# Sgpp2 (Sphingosine-1-phosphate phosphatase 2) in Mus musculus

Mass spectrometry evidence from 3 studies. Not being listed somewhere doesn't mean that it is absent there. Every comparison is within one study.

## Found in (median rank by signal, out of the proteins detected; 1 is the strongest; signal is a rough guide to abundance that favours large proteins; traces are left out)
- colon epithelial cells  rank 5000 of 7700 (1 study)
- colon  rank 5800 of 8800 (1 study)

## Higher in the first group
- CRM12 C. rodentium-attached cells (6 dpi) vs uninfected — EpCAM+ colonic epithelial cells sorted from distal colon of C57BL/6 mice — 1.4x (n=3)